Title: 13-Methylmyristic acid

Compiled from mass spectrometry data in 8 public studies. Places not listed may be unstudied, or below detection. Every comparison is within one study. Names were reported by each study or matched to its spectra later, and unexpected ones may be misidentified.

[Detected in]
* blood serum (Homo sapiens) [2 studies]
* blood plasma (Homo sapiens) [2 studies]
* fruit (Eriobotrya japonica) [1 study]
* scalp (Homo sapiens) [1 study]
* feces (Homo sapiens) [1 study]
* blood plasma (Mus musculus) [1 study]
* blood serum (Mus musculus) [1 study]
* fruit (Prunus armeniaca) [1 study]